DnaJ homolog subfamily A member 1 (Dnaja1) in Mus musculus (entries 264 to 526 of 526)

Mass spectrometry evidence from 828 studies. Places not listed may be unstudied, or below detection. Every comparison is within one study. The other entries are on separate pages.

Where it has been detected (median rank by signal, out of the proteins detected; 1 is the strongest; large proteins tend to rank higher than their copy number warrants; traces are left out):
  large intestine [rank 1800 of 7300 (1 study)]
  middle cerebral artery [rank 710 of 1100 (1 study)]
  small mesenteric artery [rank 720 of 1100 (1 study)]
  colonic mucus [rank 860 of 1500 (1 study)]
  heart left ventricle [rank 1400 of 4200 (5 studies, 1300 to 1700)]
  dorsal root ganglion macrophages [rank 960 of 1900 (1 study)]
  aorta [rank 1500 of 4400 (3 studies, 1000 to 1500)]
  kidney glomerulus [rank 2100 of 8800 (1 study)]
  prostate [rank 1200 of 3100 (2 studies, 1100 to 1400)]
  splenic red pulp macrophages [rank 1800 of 6400 (1 study)]
  sperm [rank 1500 of 4200 (3 studies, 1200 to 1700)]
  back skin [rank 1400 of 3600 (1 study)]
  cortical GFP-negative cells [rank 1400 of 3900 (2 studies, 1300 to 1500)]
  ventral mesencephalon [rank 880 of 1500 (1 study)]
  peritoneal macrophages [rank 1900 of 6800 (1 study)]
  kidney cortex [rank 940 of 1700 (1 study)]
  alveolar type 2 cells [rank 1400 of 3700 (1 study)]
  pulmonary artery smooth muscle cells [rank 1100 of 2200 (1 study)]
  RIL-175 cells [rank 1000 of 1900 (1 study)]
  skin [rank 1700 of 5500 (2 studies, 1600 to 1900)]
  bone marrow neutrophils [rank 1400 of 3700 (4 studies, 580 to 1900)]
  subcutaneous white adipose tissue [rank 1800 of 6100 (3 studies, 1600 to 1800)]
  lung neutrophils [rank 1500 of 4000 (2 studies, 1500 to 1600)]
  medial prefrontal cortex [rank 1200 of 2400 (1 study)]
  caudate putamen [rank 930 of 1500 (1 study)]
  medial forebrain bundle [rank 930 of 1500 (1 study)]
  aortic arch [rank 1000 of 1700 (1 study)]
  suprachiasmatic nucleus [rank 950 of 1500 (1 study)]
  tendon [rank 1500 of 3600 (1 study)]
  inhibitory forebrain neurons [rank 1500 of 3800 (1 study)]
  sublingual gland [rank 1600 of 3900 (1 study)]
  submandibular gland [rank 1600 of 3900 (1 study)]
  cortical projection neurons [rank 980 of 1400 (1 study)]
  diaphragm [rank 2000 of 6100 (1 study)]
  dentate gyrus [rank 1600 of 3800 (2 studies, 1200 to 2000)]
  lacrimal gland [rank 990 of 1500 (1 study)]
  mast cells [rank 2100 of 6600 (1 study)]
  bone marrow-derived dendritic cells [rank 1400 of 2900 (2 studies, 1300 to 1600)]
  lens fiber cells [rank 1300 of 2300 (1 study)]
  preosteoclasts [rank 2100 of 5600 (1 study)]
  kidney (Mus musculus with Mouse kidney parvovirus) [rank 1300 of 2100 (1 study)]
  EpH4 cells [rank 1200 of 1800 (1 study)]
  aortic root [rank 1400 of 2400 (1 study)]
  kidney tubules [rank 2200 of 6100 (2 studies, 2100 to 2300)]
  circle of Willis [rank 1800 of 4000 (1 study)]
  cardiomyocytes [rank 2100 of 5800 (2 studies, 1700 to 2600)]
  hippocampal slice culture [rank 1200 of 1800 (1 study)]
  forepaw [rank 1700 of 3500 (1 study)]
  muscle [rank 1700 of 3500 (2 studies, 1100 to 2300)]
  spinal cord macrophages [rank 2700 of 8400 (1 study)]
  nucleus accumbens [rank 1300 of 1900 (3 studies, 990 to 1900)]
  left atrium [rank 2200 of 5300 (2 studies, 1700 to 2600)]
  heart [rank 2000 of 4400 (21 studies, middle half 1500 to 2200)]
  right atrium [rank 2300 of 5500 (2 studies, 1700 to 2800)]
  muscle-tendon junction [rank 1800 of 3400 (1 study)]
  nucleus pulposus [rank 2200 of 4300 (1 study)]
  skeletal muscle [rank 2300 of 3800 (7 studies, 1400 to 2600)]
  right ventricle [rank 2700 of 4900 (3 studies, 1800 to 3100)]
  soleus muscle [rank 2700 of 4900 (4 studies, 2500 to 3100)]
  left ventricle [rank 2800 of 4900 (4 studies, 1700 to 3300)]
  paw skin [rank 3400 of 6900 (2 studies, 3100 to 3700)]
  quadriceps muscle [rank 3000 of 4700 (2 studies, 2800 to 3100)]
  MH22a cells [rank 3700 of 6300 (1 study)]
  mammary xenograft tumor (Homo sapiens with Mus musculus) [rank 4700 of 8100 (1 study)]

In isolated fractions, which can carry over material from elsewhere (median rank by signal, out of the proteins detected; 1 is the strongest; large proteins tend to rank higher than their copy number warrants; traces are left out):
  B16-F10 cells, extracellular vesicles [rank 36 of 1400 (2 studies, 23 to 48)]
  B16-F1 cells, extracellular vesicles [rank 40 of 1500 (1 study)]
  B16-F1R2 cells, extracellular vesicles [rank 84 of 1500 (1 study)]
  67NR cells, extracellular vesicles [rank 83 of 510 (1 study)]
  hippocampus, cytosol [rank 340 of 7800 (1 study)]
  E0771 LM2 cells, plasma membrane [rank 240 of 3300 (1 study)]
  RAW264.7 cells, exosomes [rank 120 of 790 (1 study)]
  Melan-A cells, extracellular vesicles [rank 130 of 830 (1 study)]
  liver, nuclear extract [rank 360 of 6500 (1 study)]
  cerebral cortex, cytosol [rank 410 of 8200 (1 study)]
  liver, pericentric heterochromatin [rank 230 of 2100 (1 study)]
  kidney, nuclear extract [rank 450 of 7200 (1 study)]
  T-cell blasts, exosomes [rank 300 of 3100 (1 study)]
  HCA1 hepatocellular carcinoma cells, extracellular vesicles [rank 130 of 560 (1 study)]
  C2C12 cells, cytoplasm [rank 470 of 6900 (1 study)]
  RAW264.7 osteoclast-like cells, extracellular vesicles [rank 140 of 610 (1 study)]
  dermal microvascular endothelial cells, extracellular vesicles [rank 340 of 3300 (1 study)]
  brain microvessels, microvascular fragments [rank 630 of 9100 (1 study)]
  brain endothelial cells, extracellular vesicles [rank 480 of 4900 (1 study)]
  prostate dorsolateral lobe, extracellular matrix [rank 250 of 1200 (1 study)]
  liver, nucleus [rank 390 of 2800 (1 study)]
  brain, pericentric heterochromatin [rank 420 of 2800 (1 study)]
  B16-F10 cells, protein aggregates [rank 300 of 1400 (1 study)]
  striatum synaptosomes, synaptosomes [rank 410 of 2500 (1 study)]
  J774 macrophages, light membranes [rank 450 of 3100 (1 study)]
  frontal cortex, synaptosomes [rank 440 of 3000 (1 study)]
  pancreas, soluble fraction [rank 520 of 4000 (1 study)]
  lung, nuclear extract [rank 710 of 7400 (1 study)]
  spinal cord, insoluble fraction [rank 510 of 3800 (1 study)]
  bone marrow-derived dendritic cells, phagosomes [rank 410 of 2300 (1 study)]
  cultured cancer cell lines, extracellular vesicles [rank 320 of 1400 (1 study)]
  embryonic stem cells, nucleus [rank 560 of 4200 (3 studies, 380 to 930)]
  pluripotent stem cells, chromatin [rank 640 of 5600 (1 study)]
  brain, synaptic vesicles [rank 490 of 3100 (1 study)]
  embryonic stem cells, cytosol [rank 500 of 3300 (1 study)]
  liver, extracellular matrix [rank 470 of 2800 (1 study)]
  cerebral cortex, synaptosomes [rank 720 of 6400 (2 studies, 690 to 740)]
  epiblast stem cells, chromatin [rank 570 of 4000 (1 study)]
  cortical neuron soma, soma [rank 690 of 5800 (1 study)]
  embryonic stem cells, chromatin [rank 540 of 3500 (5 studies, 510 to 860)]
  MH-S cells, extracellular vesicles [rank 600 of 4300 (1 study)]
  striatum, synaptosomes [rank 830 of 7800 (1 study)]
  hippocampus, synaptosomes [rank 660 of 4900 (4 studies, 440 to 1300)]
  pachytene/diplotene/diakinesis spermatocytes, chromatin [rank 430 of 2000 (1 study)]
  Engelbreth-Holm-Swarm sarcoma, extracellular matrix [rank 410 of 1600 (1 study)]
  embryonic stem cells, mitotic chromosomes [rank 560 of 3100 (1 study)]
  induced regulatory T cells, cell surface [rank 500 of 2400 (1 study)]
  brain, synaptoneurosomes [rank 680 of 4300 (1 study)]
  liver, cytoplasm [rank 860 of 6600 (1 study)]
  liver, post-nuclear supernatant [rank 660 of 3800 (1 study)]
  cerebral cortex, synaptoneurosomes [rank 790 of 5500 (2 studies, 650 to 940)]
  brain, nucleus [rank 600 of 3100 (1 study)]
  cortical neuron neurites, neurites [rank 730 of 4500 (1 study)]
  bone marrow, cytoplasm [rank 920 of 7300 (1 study)]
  lung, integral membranes [rank 510 of 2200 (1 study)]
  early differentiated embryonic stem cells, chromatin [rank 710 of 4200 (1 study)]
  cytotoxic T cells, extracellular vesicles [rank 440 of 1500 (1 study)]
  T-cell blasts, T-cell immunological synaptosomes [rank 650 of 3300 (1 study)]
  lung, soluble fraction [rank 500 of 1900 (1 study)]
  SCLC cells, extracellular vesicles [rank 560 of 2300 (1 study)]
  RAW264.7 cells, phagosomes [rank 620 of 2800 (1 study)]
  small intestinal epithelial cells, cytosol [rank 840 of 4900 (1 study)]
  neocortex, 80S ribosomes [rank 590 of 2200 (1 study)]
  brain, synaptosomes [rank 530 of 1800 (1 study)]
  brain, membranes [rank 860 of 4600 (1 study)]
  lung, insoluble fraction [rank 560 of 2000 (1 study)]
  synaptosomes [rank 700 of 3000 (1 study)]
  cerebellum, synaptic membranes [rank 720 of 3000 (1 study)]
  embryonic stem cells, nuclear extract [rank 750 of 3200 (2 studies, 580 to 910)]
  hepatic stellate cells, cytosol [rank 740 of 3100 (1 study)]
  embryonic fibroblasts, membranes [rank 810 of 3700 (1 study)]
  liver, membranes [rank 800 of 3500 (1 study)]
  hippocampus, synaptic membranes [rank 740 of 2900 (1 study)]
  iKras PDAC cells, RNA-bound proteins (OOPS interface) [rank 700 of 2600 (1 study)]
  prefrontal cortex, synaptic membranes [rank 760 of 3100 (1 study)]
  GT1-7 cells, mitochondria [rank 810 of 3400 (1 study)]
  iKras PDAC cells, OOPS organic phase [rank 740 of 2800 (1 study)]
  brain and spinal cord, myelin [rank 970 of 4400 (1 study)]
  C2C12 cells, nucleus [rank 1100 of 5800 (1 study)]
  GT1-7 cells, light organelle pellet [rank 880 of 3500 (1 study)]
  brown adipose tissue, mitochondria [rank 990 of 4300 (1 study)]
  striatum, synaptic membranes [rank 820 of 3000 (1 study)]
  lung, extracellular vesicles [rank 920 of 3600 (1 study)]
  mesothelial cells, cytosol [rank 1000 of 4200 (1 study)]
  heart left ventricle, soluble fraction [rank 1000 of 3800 (1 study)]
  primary myoblasts, cytoplasm [rank 1000 of 3800 (1 study)]
  stem cells, chromatin [rank 1300 of 4300 (1 study)]
  small intestinal epithelial cells, membranes [rank 1600 of 6400 (1 study)]
  heart, membranes [rank 1400 of 4900 (1 study)]
  bone marrow, membranes [rank 2100 of 8500 (1 study)]
  gonadal white adipocytes, culture medium [rank 1900 of 6900 (1 study)]

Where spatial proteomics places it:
  cytoplasm [liver]

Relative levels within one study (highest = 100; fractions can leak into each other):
  blastocyst 100, morula 99, 8-cell embryo 44, 4-cell embryo 40, down to 2-cell embryo 23
  thymus 100, spleen 56, lung 32, kidney 24
  blastocyst 100, morula 93, 8-cell embryo 63, 4-cell embryo 51, down to late 1-cell embryo 47
  BV-2 cells 100, microglia 42, cultured microglia 41
  liver 100, brain 72, gonadal adipose tissue 67, kidney 62, down to skeletal muscle 17
  dorsal root ganglion 100, sciatic nerve 66, dorsal spinal cord 51, paw skin 19
  fractions of neural stem cells: cytosol 100, whole 68, nucleus 34
  fractions of 4T1 cells: small extracellular vesicles 100, large extracellular vesicles 32, blebbisomes 27, 2800 g pellet 21, down to motile vesicles 14

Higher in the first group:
  LPS + IL-4 stimulation vs naive, in primary B cells from mouse lymph nodes, activated in culture: 2-fold (n=3)
  activated vs naive, in primary B cells from mouse lymph nodes: 2.1-fold (n=3)
  LPS and IL-4 (24 h) vs naive, in CD19+ B cells sorted from lymph nodes of adult C57BL/6 mice: 1.7-fold (n=3)
  anti-CD40 + IL-4 (40 h) vs naive, in B cells purified from lymph nodes of adult C57BL/6 mice: 1.6-fold (n=3)
  anti-IgM (40 h) vs naive, in B cells purified from lymph nodes of adult C57BL/6 mice: 1.6-fold (n=3)
  anti-IgM + anti-CD40 (40 h) vs naive, in B cells purified from lymph nodes of adult C57BL/6 mice: 1.9-fold (n=3)
  anti-IgM + anti-CD40 + IL-4 (40 h) vs naive, in B cells purified from lymph nodes of adult C57BL/6 mice: 1.7-fold (n=3)
  anti-IgM + IL-4 (40 h) vs naive, in B cells purified from lymph nodes of adult C57BL/6 mice: 1.5-fold (n=3)
  LPS (24 h) vs untreated, wild type, in bone marrow-derived macrophages from mice: 1.6-fold (n=3)
  LPS (10 ng/ml, 24 h) vs untreated, in bone marrow-derived macrophages differentiated in vitro with M-CSF from C57BL/6J mice: 1.9-fold (n=4)
  PGN4.9 nanoadjuvant vs no nanoadjuvant, in IL-4-polarised macrophages, in bone marrow-derived macrophages from C57BL/6 mice differentiated in culture with M-CSF: 2.3-fold (n=3)
  Candida albicans infection (5 days) vs PBS injection, in flow-sorted bone marrow neutrophils of adult mice: 1.7-fold (n=3)
  CD3/CD28 activation for 24 h vs non-stimulated, empty vector, in primary CD4+ T cells from mice transduced with an empty vector: 1.6-fold (n=4)
  CD3/CD28 activation for 48 h vs non-stimulated, empty vector, in primary CD4+ T cells from mice transduced with an empty vector: 1.7-fold (n=4)
  NAE1 knockout vs wild type, in activated CD8+ T cells from mice: 1.6-fold (n=4)
  CD3/CD28 stimulation for 48 h vs not stimulated, Foxk1 knockout, in CD8+ T cells from wild-type mice: 1.7-fold (n=4)
  DSS colitis day 10 vs healthy, in decellularized extracellular matrix of colon from mice: 1.5-fold (n=5)
  Citrobacter rodentium infection (14 days) vs uninfected, in epithelial Dhps-deleted mice, in isolated colonic epithelial cells of mice: 2.6-fold (n=3)
  day 3 vs day 0 of reprogramming, CYLD-deficient, in mouse embryonic fibroblasts and early iPSC colonies during reprogramming with Yamanaka factors: 2-fold (n=3)
  48 h of epiblast-like cell induction vs untreated, in mouse embryonic stem cells (E14TG2a) differentiated towards epiblast-like cells: 1.7-fold (n=4)
  epiblast-like cells (48 h differentiation) vs naive embryonic stem cells, both wild type, in epiblast-like cells differentiated for 48 h from mouse J1 embryonic stem cells vs naive mouse J1 embryonic stem cells cultured in 2i/LIF: 1.5-fold (n=3)
  48 h vs 0 h, in mouse embryonic stem cell-derived gastruloids: 1.5-fold (n=3)
  72 h vs 0 h, in mouse embryonic stem cell-derived gastruloids: 1.7-fold (n=3)
  heterozygous Chchd10 mutant knock-in vs wild type, in heart tissue of mice: 1.5-fold (n=4)
  6-AN/Cys@ZIF-8 (24 h) vs untreated, in mouse Hepa1-6 hepatoma cells: 1.6-fold (n=4)
  wild-type Citrobacter rodentium infection vs uninfected, in intestinal epithelial cells isolated from the colon of mice: 1.5-fold (n=2)
  ethanol vs untreated, in wild-type cells, in mouse kidney medullary (KM) cells: 1.5-fold (n=3)
  NRF1 knockout vs control, in liver of adult C57BL/6 mice: 3.1-fold (n=12)
  4 weeks vs 1 week of age, in liver of C57BL/6J mice: 1.8-fold (n=10)
  450 mOsm/l medium vs 350 mOsm/l control, both at 37 °C, in quiescent primary lung fibroblasts from mice, grown to confluence in culture: 1.5-fold (n=2)
  Neisseria OMVs (50 µg/mL, 24 h) vs PBS, in mouse macrophages in culture: 1.7-fold (n=3)
  LPS (100 ng/ml, 24 h) vs untrained, in macrophages differentiated in culture from mouse Hoxb8 progenitors with M-CSF: 1.6-fold (n=4)
  poly(I:C) (10 µg/ml, 24 h) vs untrained, in macrophages differentiated in culture from mouse Hoxb8 progenitors with M-CSF: 1.9-fold (n=4)
  IL-4 and IL-33 vs untreated, in cultured primary mouse mast cells: 1.6-fold (n=4)
  IgE, IL-4 and IL-33 vs untreated, in cultured primary mouse mast cells: 1.6-fold (n=4)
  osmotic stress (sucrose 450 mosm/L, 24 h) vs control medium, both mock transfected, in mouse embryonic fibroblast (MEF) cells: 2.2-fold (n=5)
  osmotic stress (sucrose 450 mosm/L, 24 h) vs control medium, both Bpgm knockdown, in mouse embryonic fibroblast (MEF) cells: 1.9-fold (n=5)
  tirapazamine-resistant subline (kept in 5 µM tirapazamine) vs parental line, in mouse MH22a hepatoma cells: 1.4-fold (n=3)
  morula vs 8-cell embryo, in mouse oocytes and pre-implantation embryos, zona pellucida removed: 2.2-fold (n=2)
  24 h activation with anti-CD3/CD28 vs resting, young mice, in naive CD4+ T cells purified from spleens of mice: 1.6-fold (n=3)
  postnatal day 5 vs day 2, in oocytes isolated from mouse ovaries: 3.5-fold (n=6)
  24 h 2D culture of primary hepatocytes vs whole liver, in primary hepatocytes isolated from liver of adult male C57BL/6NTac mice and 2D-cultured vs liver of adult male C57BL/6NTac mice: 1.6-fold (n=8)
  Ube2h conditional knockout vs wild type, in sorted blood reticulocytes of mice: 1.9-fold (n=3)
  Ube2h conditional knockout (Vav1-Cre) vs wild type, in sorted blood reticulocytes of mice: 1.4-fold (n=3)
  Maea conditional knockout (Vav1-Cre) vs wild type, in sorted blood reticulocytes of mice: 2-fold (n=2)
  Pkp2 conditional knockout vs control, in right ventricle of mice: 1.7-fold (n=5)
  zygotene vs leptotene spermatocytes, in sorted male germ cells from mouse testis: 2.1-fold (n=3)
  smooth muscle-specific LRP1 knockout vs wild type, in superior mesenteric artery of 14-week-old mice: 2-fold (n=4)

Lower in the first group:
  trametinib plus nintedanib (3 days) vs untreated, in secreted proteins in concentrated culture supernatant of mouse 9091 pancreatic cancer cells: 1.6-fold (n=3)
  rapamycin vs no rapamycin, both with anti-IgM + anti-CD40 + IL-4, in primary B cells from mouse lymph nodes, activated in culture: 1.5-fold (n=3)
  quizartinib (24 h) vs untreated, in mouse Ba/F3 cells expressing FLT3-ITD with the insertion in the juxtamembrane domain: 1.8-fold (n=4)
  quizartinib (24 h) vs untreated, in mouse Ba/F3 cells expressing FLT3-ITD with the insertion in the tyrosine kinase domain: 1.9-fold (n=4)
  midostaurin (100 nM, 24 h) vs untreated, in subcellular fractions of mouse Ba/F3 cells expressing FLT3-ITD in the juxtamembrane domain: 2.1-fold (n=3)
  mTOR inhibitor (2 days) vs normal E4.5, in single pre-implantation mouse embryos: 1.5-fold (n=5)
  mTOR inhibitor (5 days) vs normal E4.5, in single pre-implantation mouse embryos: 2.9-fold (n=4)
  high-fat diet vs normal chow diet, in interscapular brown adipose tissue of mice: 1.3-fold (n=4)
  ZNG1 mutant vs wild type, both with Beng50, in cultured mouse cells with mutant ZNG1 vs cultured mouse cells with wild-type ZNG1: 1.5-fold (n=4)
  RAPIDASH eluate vs sucrose cushion pellet, in ribosome-associated proteins enriched by RAPIDASH from mouse E14 embryonic stem cells vs ribosome-containing sucrose cushion pellet from mouse E14 embryonic stem cells: 1.8-fold (n=3)
  Ctu1 knockout vs control, both with 50 nM rapamycin, in mouse EPP2 pancreatic cancer cells with doxycycline-induced Cas9: 1.6-fold (n=5)
  Elp3 knockout vs control, both with 50 nM rapamycin, in mouse EPP2 pancreatic cancer cells with doxycycline-induced Cas9: 1.5-fold (n=5)
  day 4 neutrophils vs day 0 progenitors, control cells, in neutrophils differentiated from mouse Hoxb8 cells for 4 days vs mouse Hoxb8 cell-derived progenitors, before differentiation: 2.4-fold (n=3)
  unilateral ureteral obstruction vs sham operation, in kidney of adult mice: 1.9-fold (n=5)
  30% caloric restriction vs ad libitum feeding, both with vehicle, in kidney of adult male C57Bl6 mice: 1.6-fold (n=5)
  sepsis-associated acute kidney injury vs sepsis without kidney injury, both 24 h after LPS, in kidney of adult male C57BL/6 mice: 1.8-fold (n=6)
  postnatal day 30 vs postnatal day 1, wild type, in whole lenses of postnatal day 30 C57BL/6J mice vs whole lenses of postnatal day 1 C57BL/6J mice: 1.6-fold (n=3)
  DEN-induced tumor vs saline-treated liver, in mitochondria isolated from liver of adult C3H/HeJ mice: 1.8-fold (n=8)
  Apc/Smad4 intestinal cancer cachexia vs wild-type littermates, females, in liver of C57BL/6N-background mice: 1.3-fold (n=2)
  liver-specific Lonp1 knockout vs wild type, in liver of mice: 1.6-fold (n=3)
  32 °C vs 37 °C, both in 350 mOsm/l medium, in quiescent primary lung fibroblasts from mice, grown to confluence in culture: 1.5-fold (n=2)
  day 21 vs day 7 of osteogenic differentiation, in matrix vesicles isolated from extracellular matrix of MC3T3-E1 mouse osteoblast cultures: 1.3-fold (n=3)
  4F mini-oocytes (day 21) vs in vivo fully grown oocytes, in oocyte-like cells (mini-oocytes) induced in culture from mouse embryonic stem cells vs fully grown oocytes collected from ovaries of mice: 1.8-fold (n=3)
  8F mini-oocytes (day 21) vs in vivo fully grown oocytes, in oocyte-like cells (mini-oocytes) induced in culture from mouse embryonic stem cells vs fully grown oocytes collected from ovaries of mice: 1.6-fold (n=3)
  postnatal day 15 vs day 10, in oocytes isolated from mouse ovaries: 1.5-fold (n=6)
  Ypel5 conditional knockout vs wild type, in sorted blood reticulocytes of mice: 1.4-fold (n=3)

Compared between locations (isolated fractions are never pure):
  MoVes vs small EVs, in extracellular vesicles from mouse 4T1 breast cancer cells: 6.1-fold lower (n=3)
  MoVes vs large EVs, in extracellular vesicles from mouse 4T1 breast cancer cells: 2.5-fold lower (n=3)
  GFP-positive interneurons vs GFP-negative cells, both sham, in Mus musculus: 2.9-fold higher (n=6)
  dorsal spinal cord vs dorsal root ganglia, in Mus musculus: 1.9-fold lower (n=6)
  kidney vs liver, ZT10, in Mus musculus nuclear extract: 2.4-fold lower (n=3)
  lobule layer 8 vs lobule layer 1, in hepatocytes sorted by CD73 and E-cadherin from mouse liver: 1.7-fold lower (n=5)
  liver vs brain, in Mus musculus: 1.5-fold higher (n=2)
  lung vs liver, in Mus musculus membranes: 2-fold lower (n=3)
  lung vs liver, ZT7, in Mus musculus nuclear extract: 3-fold lower (n=3)
  lung vs liver, ZT10, in Mus musculus nuclear extract: 2.8-fold lower (n=3)
  nucleus vs whole cell input, in mouse neural stem cells: 2-fold lower (n=4)
  nucleus vs cytosol, in mouse neural stem cells: 3-fold lower (n=4)
  exosomes vs parental cell lysate, in Mus musculus T-cell blasts: 5.4-fold higher (n=3)
  TIS vs parental cell lysate, in Mus musculus T-cell blasts: 1.7-fold higher (n=3)
  exosomes vs parental cell lysate, in Mus musculus T-cell blasts: 2.6-fold higher (n=3)
  telencephalon vs cerebellum, in Mus musculus: 1.3-fold higher (n=4)
  tendon vs central muscle, in soleus muscle of mice, dissected into parts: 2.4-fold higher (n=4)
  thymus vs spleen, in Mus musculus: 1.6-fold higher (n=3)

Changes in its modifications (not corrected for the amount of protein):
  S112 phosphorylation (P63037): 32 °C vs 37 °C, both in 350 mOsm/l medium, in quiescent primary lung fibroblasts from mice, grown to confluence in culture: 1.6-fold lower (n=2)
  S335 phosphorylation (P63037): chronic insulin vs untreated, both insulin-stimulated, in mouse 3T3-L1 adipocytes differentiated in culture: 2.9-fold higher (n=4)
  S335 phosphorylation (P63037): chronic insulin vs untreated, both unstimulated, in mouse 3T3-L1 adipocytes differentiated in culture: 2.6-fold higher (n=4)
  S83 phosphorylation (P63037): insulin (100 nM, 10 min) vs no insulin, in control cells, in mouse 3T3-L1 adipocytes differentiated in culture: 4.1-fold higher (n=6)
  S83 phosphorylation (P63037): insulin (100 nM, 10 min) vs no insulin, in MPQ-treated cells, in mouse 3T3-L1 adipocytes differentiated in culture: 7.1-fold higher (n=4)
  S83 phosphorylation (P63037): Fgfr2 lacking exon 18 overexpression vs GFP, in mouse NMuMG mammary epithelial cells stably expressing the indicated construct: 2.5-fold higher (n=4)
  S83 phosphorylation (P63037): Fgfr2 lacking exon 18 vs full-length Fgfr2, in mouse NMuMG mammary epithelial cells stably expressing the indicated construct: 3.3-fold higher (n=4)